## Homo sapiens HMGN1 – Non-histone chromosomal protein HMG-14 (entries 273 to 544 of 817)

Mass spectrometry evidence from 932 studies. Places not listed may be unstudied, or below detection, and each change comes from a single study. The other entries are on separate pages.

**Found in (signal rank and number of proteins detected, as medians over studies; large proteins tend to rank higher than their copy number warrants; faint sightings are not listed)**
iPSC-derived midbrain dopaminergic neurons; #1700 of 6800 (2 studies, 950 to 2400)
HSB-2 cells; #1200 of 3300 (1 study)
NCI-H292 cells; #1600 of 6000 (1 study)
KARPAS-45 cells; #1200 of 3400 (1 study)
Huh7 cells (Homo sapiens with SARS coronavirus); #1600 of 6500 (1 study)
bronchial epithelial cells; #1200 of 3700 (3 studies, 480 to 2300)
HaCaT cells; #1700 of 7100 (4 studies, 760 to 1800)
iris; #1100 of 2800 (1 study)
BT-549 cells; #1700 of 7000 (3 studies, 1200 to 2100)
T-REx-293 cells; #1700 of 7100 (2 studies, 410 to 3100)
umbilical vein endothelial cells; #1100 of 2900 (5 studies, 400 to 1800)
Caco-2 cells; #1400 of 4500 (3 studies, 1300 to 3000)
HLE-B3 cells; #1400 of 4600 (1 study)
SW480 cells; #1700 of 6700 (6 studies, 220 to 2500)
high-grade glioma; #1400 of 4600 (1 study)
MEG-01 cells; #1800 of 7300 (2 studies, 310 to 3300)
MOLT-16 cells; #1200 of 3400 (1 study)
Capan-2 cells; #1000 of 2400 (3 studies, 1000 to 1500)
keratinocytes; #1300 of 3700 (2 studies, 870 to 1700)
SUP-T1 cells; #1100 of 2700 (2 studies, 470 to 1700)
synovial membrane; #1800 of 7000 (1 study)
aortic valve; #1300 of 3800 (1 study)
fibroblasts (Homo sapiens with Human betaherpesvirus 5); #1800 of 6900 (1 study)
SKOV3-IP1 cells; #1700 of 6300 (1 study)
TIG-3 cells; #1700 of 6700 (1 study)
JeKo-1 cells; #1600 of 5500 (1 study)
NCI-H1568 cells; #1800 of 7200 (1 study)
SK-N-BE(2) cells; #1700 of 6600 (2 studies, 1500 to 2000)
ALL-SIL cells; #1200 of 3300 (1 study)
VCaP cells; #1700 of 6300 (2 studies, 240 to 3200)
peripheral blood leukocytes; #1400 of 4100 (1 study)
SK-MEL-2 cells; #1700 of 6600 (1 study)
HT-29 cells; #2000 of 8300 (4 studies, 1100 to 4100)
intestinal organoid monolayers (Homo sapiens with microbial community); #1700 of 6300 (1 study)
SF188 cells; #1100 of 2800 (1 study)
AsPC-1 cells; #1500 of 4600 (2 studies, 1400 to 1500)
22Rv1 cells; #1600 of 5100 (6 studies, 410 to 3500)
A549-ACE2 cells (Homo sapiens with Severe acute respiratory syndrome-related coronavirus); #1600 of 5700 (1 study)
dermal interstitial fluid; #780 of 1300 (1 study)
THP-1 macrophages (Homo sapiens with Vaccinia virus); #1900 of 7200 (1 study)
PEER cells; #1300 of 3400 (1 study)
BxPC-3 cells; #1300 of 3300 (3 studies, 1200 to 1400)
prostate tumor xenograft; #850 of 1500 (1 study)
HPAC cells; #1400 of 4300 (2 studies, 1400 to 1500)
A549 cells; #1700 of 6200 (21 studies, middle half 800 to 2700)
duodenum; #810 of 1300 (2 studies, 620 to 990)
fibroblasts (Homo sapiens with human cytomegalovirus); #1800 of 6600 (1 study)
A431 cells; #1700 of 6200 (4 studies, 310 to 5400)
medulloblastoma; #1900 of 7200 (1 study)
KG-1 cells; #1700 of 6000 (1 study)
CCRF-CEM cells; #1400 of 3600 (1 study)
lung adenocarcinoma cells; #1900 of 7100 (2 studies, 1700 to 2100)
HGEK-16 gingival keratinocytes (Homo sapiens with Aggregatibacter aphrophilus with Aggregatibacter actinomycetemcomitans); #1300 of 3300 (1 study)
iPS cells; #1400 of 3800 (4 studies, 560 to 1900)
iPSC-derived astrocytes (Homo sapiens with JC polyomavirus); #2000 of 7600 (1 study)
LNCaP AI cells; #1900 of 6700 (1 study)
AMO-1 cells; #1400 of 3900 (2 studies, 1100 to 1700)
OMM2.3 cells; #1300 of 3300 (1 study)
WM-266-4 cells; #1100 of 2500 (1 study)
kidney tubules; #1600 of 5000 (1 study)
nasal epithelium ALI culture (Homo sapiens with Severe acute respiratory syndrome coronavirus 2); #1500 of 4300 (1 study)
Calu-3 cells (Homo sapiens with Severe acute respiratory syndrome coronavirus 2); #2000 of 7400 (3 studies, 1600 to 3900)
induced pluripotent stem cells; #2000 of 7200 (9 studies, middle half 1800 to 4000)
OPM-2 cells; #2100 of 8100 (1 study)
RERF-LC-KJ cells; #1300 of 3300 (1 study)
HEK293 Flp-In cells; #2100 of 8400 (1 study)
H1688 cells; #1100 of 2200 (1 study)
LOUCY cells; #1400 of 3600 (1 study)
SK-HEP-1 cells; #1400 of 3600 (1 study)
jejunal enterocytes; #1800 of 6200 (1 study)
RMG-1 cells; #1200 of 2500 (1 study)
nasal epithelium ALI culture; #1500 of 4300 (1 study)
KGN cells; #1500 of 4100 (3 studies, 590 to 1700)
memory T cells; #1800 of 5500 (1 study)
A549 cells (Homo sapiens with Severe acute respiratory syndrome coronavirus 2); #1600 of 4500 (3 studies, 1600 to 1900)
brown adipocytes; #1300 of 3100 (1 study)
LNCaP cells; #1700 of 4900 (4 studies, 1100 to 3200)
hTERT RPE-1 cells; #2100 of 7800 (2 studies)
pancreatic duct-like organoids; #1700 of 5200 (2 studies, 1300 to 2200)
K029A cells; #1900 of 6600 (1 study)
A549-ACE2 cells (Homo sapiens with Severe acute respiratory syndrome coronavirus 2); #1800 of 5700 (3 studies, 760 to 2900)
pluripotent stem cell-derived neurons; #1500 of 4100 (1 study)
exocrine pancreas parenchyma; #1200 of 2500 (1 study)
hepatocytes; #1500 of 3900 (2 studies, 1300 to 1700)
glioblastoma stem cells; #1300 of 2900 (2 studies, 1200 to 1500)
SUIT-2 cells; #1200 of 2300 (2 studies, 930 to 1400)
epidermis; #1100 of 1900 (1 study)
HEL92.1.7 cells; #1900 of 5800 (1 study)
placenta; #990 of 1600 (1 study)
peripheral blood mononuclear cells; #1900 of 5900 (5 studies, 160 to 4200)
LP-1 cells; #2200 of 8100 (1 study)
HFFF2 cells; #2000 of 6700 (1 study)
CD4+CCR6+ T cells; #1800 of 5000 (1 study)
KM12C cells; #2000 of 6800 (1 study)
pancreatic tumor; #2300 of 8200 (2 studies, 240 to 4300)
pericytes; #2000 of 6500 (1 study)
olfactory bulb; #1500 of 3300 (1 study)
A549 cells (Homo sapiens with Simian adenovirus Y25 with Severe acute respiratory syndrome coronavirus 2); #2000 of 6400 (1 study)
glioma stem cells; #2300 of 8500 (2 studies, 180 to 4500)
urothelial cells (Homo sapiens with BK polyomavirus); #2200 of 7500 (1 study)
KM12SM cells; #2100 of 6700 (1 study)
urothelial cells; #2200 of 7500 (1 study)
GSC456 glioblastoma stem cells; #2100 of 7000 (1 study)
skin fibroblasts; #1600 of 4100 (5 studies, 870 to 2800)
iPSC-derived neurons; #2200 of 7400 (4 studies, 1200 to 4900)
SK-N-SH cells (Homo sapiens with West Nile virus); #1500 of 3200 (1 study)
C3A cells; #1500 of 3400 (1 study)
2-cell embryo; #2000 of 6100 (1 study)
coronary artery smooth muscle cells; #1600 of 3600 (2 studies, 1400 to 1700)
HCT116 cells; #2000 of 5700 (25 studies, middle half 1500 to 2500)
SK-N-SH cells; #1500 of 3300 (1 study)
KM12L4a cells; #2000 of 5600 (1 study)
colon goblet cells; #2100 of 6800 (1 study)
AC16 cells (Homo sapiens with Severe acute respiratory syndrome coronavirus 2); #1700 of 4400 (1 study)
cortical organoids; #1800 of 4800 (3 studies, 450 to 3900)
A1847 cells; #1700 of 4400 (1 study)
pancreatic cancer cells; #2200 of 7000 (2 studies, 1600 to 2900)
exocrine pancreas; #2000 of 5800 (2 studies, 1600 to 2400)
CHME3 cells; #1600 of 3800 (1 study)
HPB-ALL cells; #1500 of 3200 (1 study)
HUVEC; #2500 of 8500 (3 studies, 1300 to 3800)
testis; #2000 of 5700 (1 study)
induced regulatory T cells; #1600 of 3500 (1 study)
KM12 cells; #2000 of 5500 (2 studies, 900 to 3100)
liver spheroids; #2100 of 5900 (1 study)
trophectoderm-like cells; #2500 of 8600 (1 study)
low-grade serous ovarian carcinoma cell lines; #2000 of 5500 (1 study)
urine; #1400 of 2500 (2 studies, 1200 to 1500)
bone marrow plasma cells; #1900 of 4900 (2 studies, 1700 to 2200)
SK-N-SH cells (Homo sapiens with Japanese encephalitis virus); #1600 of 3200 (1 study)
kidney cortex; #1900 of 4600 (2 studies, 1800 to 2000)
iPSC-derived microglia; #2300 of 6700 (2 studies, 1200 to 3300)
GP2d cells; #2200 of 6200 (1 study)
endothelial colony forming cells; #2500 of 8300 (1 study)
HMC3 cells; #2500 of 8100 (2 studies, 540 to 4500)
A-498 cells; #2000 of 5300 (2 studies, 1900 to 2200)
HPDE cells; #1400 of 2500 (1 study)
mitral valve; #1500 of 3000 (1 study)
RS4;11 cells; #2200 of 5800 (1 study)
fibroblasts (Homo sapiens with Murine respirovirus); #2400 of 7300 (1 study)
AC16 cells; #2300 of 6500 (2 studies, 1200 to 3400)
Flp-In T-REx 293 cells; #2600 of 8300 (1 study)
A2780 cells; #2500 of 7600 (2 studies, 2300 to 2700)
HPNE cells; #2000 of 4900 (1 study)
rectal cancer; #1800 of 4000 (1 study)
transplanted colon organoids; #2000 of 4700 (1 study)
coronary artery endothelial cells; #1800 of 3900 (2 studies, 1600 to 2000)
Caco-2 cells (Homo sapiens with Severe acute respiratory syndrome coronavirus 2); #2100 of 5100 (4 studies, 1300 to 2900)
cerebellum; #1800 of 3700 (2 studies, 1100 to 2500)
T24 cells; #2600 of 7700 (2 studies, 1200 to 3900)
fibroblasts; #2400 of 6800 (3 studies, 2300 to 2400)
air-liquid interface bronchial epithelial cultures (Homo sapiens with Rhinovirus C); #1300 of 1900 (1 study)
thyroid; #1300 of 1900 (1 study)
dermal lymphatic endothelial cells; #2000 of 4600 (1 study)
A549-hACE2 cells (Homo sapiens with Severe acute respiratory syndrome coronavirus 2); #2400 of 6700 (1 study)
ChiPS4 cells; #1800 of 3900 (1 study)
QH cells; #1800 of 3500 (1 study)
Huh7 xenograft tumor (Homo sapiens with Mus musculus); #2000 of 4400 (1 study)
LNCaP-abl cells; #1300 of 1900 (1 study)
Calu-3 cells; #2600 of 7400 (2 studies, 1300 to 3900)
intrahepatic cholangiocarcinoma cell lines; #1500 of 2700 (1 study)
HCT-15 cells; #2300 of 5900 (2 studies, 1300 to 3300)
A549-hACE2 cells; #2500 of 6700 (1 study)
stem cell-derived cardiomyocyte aggregates; #1900 of 4000 (1 study)
placental villi (Homo sapiens with Zika virus); #1700 of 3200 (1 study)
A549 cells (Homo sapiens with Human adenovirus C serotype 5); #2300 of 5600 (1 study)
SK-MEL-28 cells; #2600 of 7000 (2 studies, 780 to 4300)
RPE1 cells; #2100 of 4600 (3 studies, 720 to 2900)
NCI-H929 cells; #2800 of 8500 (1 study)
SW48 cells; #1800 of 3400 (1 study)
craniopharyngioma; #2200 of 5300 (1 study)
peripheral blood leukemia cells; #2300 of 5600 (3 studies, 2200 to 3000)
peripheral blood AML blasts; #2300 of 5500 (1 study)
SK-OV-3 cells; #2100 of 4400 (4 studies, 860 to 3300)
PSN1 cells; #2900 of 8900 (1 study)
urinary bladder; #1700 of 3100 (2 studies, 680 to 2800)
renal proximal tubular epithelial cells; #2700 of 7500 (1 study)
RPTEC/TERT1 cells; #1600 of 2700 (1 study)
HT-1080 cells; #2600 of 6600 (4 studies, 1300 to 4100)
SK-N-BE(2) cells (Homo sapiens with Human alphaherpesvirus 3); #2400 of 5600 (1 study)
NCI-H838 cells; #1800 of 3100 (1 study)
pleura; #2400 of 5500 (1 study)
N/TERT keratinocytes; #2200 of 4700 (1 study)
cancer cell lines; #2700 of 6900 (2 studies, 1500 to 3800)
BJ-5ta cells; #2600 of 6400 (1 study)
LM2 cells; #2800 of 7400 (1 study)
renal proximal tubular epithelial cells (Homo sapiens with BK polyomavirus); #2800 of 7500 (1 study)
ACHN cells; #1900 of 3400 (1 study)
induced neurons; #2500 of 5900 (3 studies, 2200 to 3500)
Caki-1 cells; #1900 of 3400 (1 study)
ERα-CALUX cells; #2200 of 4700 (1 study)
THP-1 cells (Homo sapiens with Mycobacterium marinum); #1800 of 3100 (1 study)
DKFZ-BT40 cells; #2500 of 5600 (1 study)
bronchial epithelial cells (Homo sapiens with Severe acute respiratory syndrome-related coronavirus); #2400 of 5400 (1 study)
TEX cells; #2700 of 6800 (1 study)
hESC-derived organoids; #2800 of 7200 (1 study)
Huh-7 Lunet cells; #1700 of 2700 (1 study)
Caki-2 cells; #1900 of 3300 (1 study)
U2OS cells; #2400 of 5400 (9 studies, middle half 1100 to 2900)
embryoid bodies; #2800 of 7200 (1 study)
JSQ-3 cells; #1900 of 3300 (1 study)
LX-2 cells; #2900 of 7300 (2 studies, 2300 to 3400)
thyroid gland; #2100 of 4000 (1 study)
muscle-tendon tissue; #1800 of 3000 (1 study)
lymphoblastoid cells; #2000 of 3600 (2 studies, 1800 to 2200)
HFFF-TERT fibroblasts (Homo sapiens with Human betaherpesvirus 5); #3000 of 7800 (1 study)
HFFF-TERT fibroblasts; #2800 of 6900 (2 studies, 1400 to 4200)
melanoma; #2900 of 7400 (2 studies)
breast tumor; #2400 of 4900 (3 studies, 760 to 2600)
HFFF-TERT fibroblasts (Homo sapiens with Vaccinia virus); #2800 of 6900 (2 studies, 1500 to 4200)
LS180 cells; #3600 of 11000 (1 study)
RD cells (Homo sapiens with Enterovirus A71); #1800 of 2600 (1 study)
SK-MEL-239 cells; #2400 of 4700 (1 study)
glomerulus; #1900 of 2900 (2 studies, 1300 to 2500)
skin; #2400 of 4700 (3 studies, 840 to 2600)
liver; #2600 of 5400 (6 studies, 1000 to 3200)
EGI-1 cells; #2700 of 5800 (1 study)
induced hepatocytes; #2700 of 5900 (1 study)
Hs 766T cells; #1900 of 2700 (1 study)
SQ20B cells; #2000 of 3200 (1 study)
cerebral cortex; #2800 of 6200 (2 studies, 2800 to 2900)
skin-derived mast cells; #2300 of 4100 (1 study)
Ramos cells; #2500 of 4500 (3 studies, 740 to 4200)
MRC-5 cells; #2500 of 4700 (2 studies, 2100 to 3000)
OV81.2 cells; #3100 of 7200 (1 study)
SK-N-BE(2)-C cells; #2500 of 4700 (1 study)
HFFF2 cells (Homo sapiens with Human betaherpesvirus 5); #3100 of 6800 (1 study)
retinal pigment epithelium; #3100 of 7100 (1 study)
DKFZ-BT66 cells; #2800 of 5700 (1 study)
naive pluripotent stem cells; #2500 of 4300 (1 study)
OE33 cells; #2500 of 4600 (2 studies, 1700 to 3400)
low-density neutrophils; #2200 of 3200 (1 study)
stem cell-derived cerebral organoids; #2800 of 5600 (1 study)
RH36 cells; #2500 of 4300 (1 study)
soleus muscle; #2300 of 3600 (1 study)
brain organoids (Homo sapiens with Oropouche virus); #2800 of 5200 (1 study)
NIH:OVCAR-3 cells; #2700 of 4900 (1 study)
acute myeloid leukemia cells; #2500 of 4300 (1 study)
prefrontal cortex; #3600 of 8500 (1 study)
head and neck squamous cell carcinoma tumor; #3700 of 9200 (1 study)
bronchial epithelial cells (Homo sapiens with Severe acute respiratory syndrome coronavirus 2); #2800 of 5400 (1 study)
MRC-5 cells (Homo sapiens with Simian adenovirus Y25 with Severe acute respiratory syndrome coronavirus 2); #3000 of 5900 (1 study)
Flp-In 293 cells; #3400 of 7700 (1 study)
activated CD4+ T cells; #2300 of 3400 (1 study)
SW1990 cells; #3300 of 7000 (1 study)
imBMEP-A cells; #2400 of 3500 (1 study)
iPSC-derived macrophages; #3100 of 6100 (2 studies, 1300 to 5000)
cardiac organoids; #2300 of 3400 (1 study)
colorectal tumor; #2600 of 4000 (3 studies, 1700 to 2700)
NCI-H23 cells; #3100 of 6100 (2 studies, 2000 to 4300)
bladder cancer cell lines; #2800 of 4900 (1 study)
endothelial cells; #2700 of 4300 (1 study)
right atrium; #3000 of 5200 (2 studies, 2700 to 3300)
iPSC-derived myoblasts; #3100 of 5700 (1 study)
neuroblastoma cells; #2500 of 3800 (1 study)
vertebra; #3100 of 5700 (1 study)
cultured cancer cells; #3800 of 8300 (1 study)
left ventricle; #3400 of 6700 (2 studies, 2400 to 4400)
COR-L24 cells; #3900 of 8500 (1 study)
lentoid bodies; #3900 of 8700 (1 study)
KURAMOCHI cells; #3000 of 5100 (1 study)
MelJuSo cells; #3500 of 6700 (1 study)
differentiated neural progenitor cells; #3300 of 5900 (1 study)
hippocampal graft (Homo sapiens with Mus musculus); #3800 of 7600 (1 study)
NT2-D1 cells; #3000 of 4800 (1 study)
H1299 cells; #3800 of 7500 (2 studies, 3700 to 3900)
PNT1A cells; #3200 of 5300 (1 study)
HCCLM3 cells; #3400 of 5800 (1 study)
hippocampus; #3300 of 5300 (1 study)
HFFF-TERT fibroblasts (Homo sapiens with human cytomegalovirus); #3500 of 5800 (1 study)
IGROV1 cells; #3300 of 5200 (1 study)
mesangial cells; #3800 of 6800 (1 study)